Title: Canis lupus N-acetylneuraminate synthase (NANS)

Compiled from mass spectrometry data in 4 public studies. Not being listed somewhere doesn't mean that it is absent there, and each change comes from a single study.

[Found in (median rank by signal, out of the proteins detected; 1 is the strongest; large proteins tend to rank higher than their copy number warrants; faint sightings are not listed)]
- MDCK cells (Canis lupus familiaris with Influenza A virus) | #190 of 1300 (1 study)
- SI-6 cells (Canis lupus familiaris with Influenza A virus) | #200 of 1300 (1 study)
- mammary tumor | #260 of 2000 (1 study)
- endothelial colony-forming cells | #710 of 7200 (1 study)

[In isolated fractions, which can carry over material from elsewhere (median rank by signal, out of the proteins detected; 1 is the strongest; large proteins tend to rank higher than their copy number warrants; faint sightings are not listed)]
- distal colon, mucus | #340 of 3600 (1 study)
- proximal colon, mucus | #350 of 3200 (1 study)
- ileum, mucus | #540 of 3100 (1 study)
- cecum, mucus | #550 of 2700 (1 study)
- jejunum, mucus | #680 of 3500 (1 study)
- duodenum, mucus | #840 of 3300 (1 study)